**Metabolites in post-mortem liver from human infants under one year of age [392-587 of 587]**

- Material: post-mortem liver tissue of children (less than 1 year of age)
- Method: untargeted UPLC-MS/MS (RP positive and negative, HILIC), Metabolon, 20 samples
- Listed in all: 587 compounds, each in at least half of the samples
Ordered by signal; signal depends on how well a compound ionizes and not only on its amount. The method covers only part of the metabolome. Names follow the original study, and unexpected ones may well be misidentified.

- PG 18:1_18:1 — found in 19 of 20
- gamma-Glutamylglutamic acid
- gamma-Glutamylisoleucine (tentative)
- Tetrahydrocortisol — found in 16 of 20
- N6-Carbamoylthreonyladenosine
- Nicotinic acid riboside — found in 13 of 20
- ADP-ribose — found in 16 of 20
- Adipic acid
- 3-Methoxytyrosine
- N-Acetylasparagine
- Maltotetraose — found in 19 of 20
- MG 18:3 — found in 15 of 20
- Sucrose — found in 19 of 20
- gamma-Glutamylalanine
- 4-Methyl-2-oxopentanoic acid — found in 19 of 20
- Leucylglycine — found in 17 of 20
- Bilirubin — found in 12 of 20
- gamma-Glutamylglutamine
- Glutathione — found in 17 of 20
- Methylmalonylcarnitine — found in 19 of 20
- Acetylphosphate
- Arachidonoyl ethanolamide — found in 18 of 20
- Fructose
- Glycerol 3-phosphate — found in 18 of 20
- 3-Hydroxyisobutyric acid
- PI 18:0/18:2
- p-Cresol sulfate
- NMN — found in 19 of 20
- Allantoin
- 2-Phenylglycine — found in 18 of 20
- Pregnane steroid monosulfate (tentative) — found in 19 of 20
- 2-Hydroxyisovaleric acid — found in 19 of 20
- 2'-GMP (tentative) — found in 19 of 20
- Pregnenediol disulfate (tentative)
- 16-Hydroxypalmitic acid
- Theobromine — found in 15 of 20
- PC P-16:0/18:2 (tentative) — found in 11 of 20
- Galactonic acid — found in 11 of 20
- gamma-Glutamylmethionine
- Maltose — found in 18 of 20
- Trimethylamine N-oxide — found in 19 of 20
- CMP
- 2-Aminoheptanoic acid — found in 19 of 20
- FAD
- 3-Hydroxyisovaleric acid
- HexCer 18:1;O2/18:0
- cis-Urocanic acid — found in 19 of 20
- CAR 6:0 — found in 13 of 20
- Phosphoenolpyruvic acid
- LPS 18:2 (tentative) — found in 11 of 20
- gamma-Glutamyl-2-aminobutyric acid
- LPG 16:0 (tentative) — found in 19 of 20
- Palmitoylcholine
- PI 16:0/20:4 (tentative)
- Glycylisoleucine — found in 18 of 20
- Linoleamide — found in 18 of 20
- Azelaic acid
- N-Acetyl-1-methylhistidine (tentative) — found in 18 of 20
- 2-Piperidinone — found in 15 of 20
- 5-Methylcytosine
- gamma-Glutamylthreonine (tentative)
- PS 18:0_18:1
- 6-Oxopiperidine-2-carboxylic acid — found in 16 of 20
- 2'-Deoxyinosine
- O-Sulfotyrosine
- Methionine sulfone — found in 19 of 20
- Suberoylcarnitine — found in 19 of 20
- Pregnenolone sulfate — found in 16 of 20
- 4-Androsten-3beta,17beta-diol monosulfate — found in 17 of 20
- Carboxyethyl-GABA — found in 16 of 20
- Cytosine — found in 19 of 20
- Dihydroxyacetone phosphate — found in 10 of 20
- 4-Acetamidobutanoic acid
- 2-Methylbutyrylglycine — found in 19 of 20
- 4-Hydroxyhippuric acid
- Hydroxyisovaleroylcarnitine (tentative) — found in 17 of 20
- PC P-16:0/16:1 (tentative) — found in 17 of 20
- N-Acetylcadaverine — found in 19 of 20
- Prolylglutamine — found in 17 of 20
- N-Acetylcysteine — found in 18 of 20
- Quinolinic acid — found in 18 of 20
- Cholic acid — found in 19 of 20
- Inositol 1-phosphate — found in 18 of 20
- N6-Methyladenosine — found in 18 of 20
- N-Acetylglycine
- N2-Methylguanosine
- Theophylline — found in 11 of 20
- 7-Methylguanine
- Dopamine sulfate
- Neopterin — found in 17 of 20
- N1-Acetylspermine — found in 14 of 20
- PI 16:0/18:2 — found in 19 of 20
- 2-Methylcitric acid or Homocitric acid
- N-Acetylaspartylglutamic acid
- N2,N5-Diacetylornithine — found in 18 of 20
- LPE P-16:0 (tentative)
- Sedoheptulose 7-phosphate
- LPE P-18:0 (tentative) — found in 18 of 20
- N-Acetyltaurine
- Orotidine — found in 19 of 20
- 21-Hydroxypregnenolone disulfate — found in 15 of 20
- Dihydrobiopterin — found in 17 of 20
- CAR 12:0 — found in 19 of 20
- 2'-UMP (tentative) — found in 18 of 20
- 3-Methyl-2-oxopentanoic acid — found in 13 of 20
- Tryptophylglycine — found in 19 of 20
- Thymine — found in 19 of 20
- Threonylphenylalanine — found in 14 of 20
- Dehydroascorbic acid
- Indolelactic acid — found in 12 of 20
- Citric acid
- Biopterin — found in 17 of 20
- Suberic acid — found in 17 of 20
- Methylsuccinic acid
- Spermine
- 6-Phosphogluconic acid
- Anserine — found in 15 of 20
- 3-Hydroxydodecanoic acid
- 1-Methylguanosine
- Cysteamine — found in 16 of 20
- 2'-Deoxyuridine — found in 19 of 20
- Vanillylmandelic acid
- Ethanolamine — found in 16 of 20
- 3-Methoxytyramine sulfate — found in 19 of 20
- Phenylacetylglutamic acid — found in 10 of 20
- Valylglutamine — found in 14 of 20
- MG 20:2 — found in 14 of 20
- 2-Hydroxyadipic acid — found in 13 of 20
- Glucuronic acid 1-phosphate (tentative)
- DHEA sulfate — found in 15 of 20
- N-Acetylcitrulline — found in 19 of 20
- 4-Hydroxyphenylpyruvic acid — found in 19 of 20
- 5alpha-Pregnane-3beta,20alpha-diol disulfate — found in 13 of 20
- Ribulose or Xylulose — found in 19 of 20
- Deoxyguanosine — found in 18 of 20
- Succinimide — found in 18 of 20
- 2-Phosphoglyceric acid — found in 12 of 20
- N6-Carboxyethyllysine — found in 11 of 20
- Sebacic acid
- Phosphopantetheine — found in 14 of 20
- Lactose — found in 17 of 20
- S-Sulfocysteine — found in 18 of 20
- Pyridoxine — found in 17 of 20
- N-Acetylmethionine sulfoxide — found in 17 of 20
- 3-Methyl-2-oxobutanoic acid — found in 10 of 20
- Dodecanedioic acid
- Hexose bisphosphate — found in 18 of 20
- Chenodeoxycholic acid — found in 18 of 20
- Taurolithocholic acid 3-sulfate — found in 17 of 20
- 1-Methylxanthine — found in 13 of 20
- Phenyllactic acid — found in 18 of 20
- Methylguanidine — found in 18 of 20
- LPG 18:0 — found in 11 of 20
- 8-Hydroxyoctanoic acid — found in 16 of 20
- Hexadecanedioic acid
- 5-Methyluridine
- Undecanedioic acid
- Tetradecanedioic acid
- PG 16:0_18:2 — found in 14 of 20
- 3-Hydroxyoctanoic acid
- Aconitic acid — found in 18 of 20
- CAR 8:0 — found in 12 of 20
- Acetaminophen — found in 15 of 20
- NAD+ — found in 19 of 20
- N-Formylphenylalanine
- N-Acetylvaline
- Salicylic acid — found in 19 of 20
- Homovanillic acid — found in 14 of 20
- N-Acetylglucosamine 6-phosphate — found in 17 of 20
- Glycocholic acid sulfate (tentative) — found in 12 of 20
- Ophthalmic acid — found in 10 of 20
- IMP — found in 16 of 20
- N-Acetylphenylalanine
- Tauroursodeoxycholic acid — found in 12 of 20
- Indoleacetic acid
- Methylphosphate — found in 18 of 20
- Homovanillic acid sulfate — found in 11 of 20
- Glycochenodeoxycholic acid sulfate — found in 14 of 20
- Pyruvic acid — found in 19 of 20
- N-Acetylleucine — found in 15 of 20
- FMN — found in 17 of 20
- N-Formylmethionine — found in 19 of 20
- Glycohyocholic acid — found in 12 of 20
- Saccharopine — found in 12 of 20
- 3-Ureidopropionic acid — found in 11 of 20
- Glucosamine 6-phosphate — found in 10 of 20
- Phenylacetylglycine — found in 11 of 20
- N6-Acetyllysine — found in 13 of 20
- 2'-Deoxyadenosine 3'-monophosphate — found in 15 of 20
- Indole-3-carboxylic acid — found in 19 of 20
- N-Acetyltyrosine — found in 16 of 20
- Galactose 1-phosphate — found in 11 of 20
- Glycolithocholic acid sulfate (tentative) — found in 11 of 20
- Adenosine 3',5'-diphosphate — found in 11 of 20
- Salicyluric acid — found in 11 of 20
- Catechol sulfate — found in 10 of 20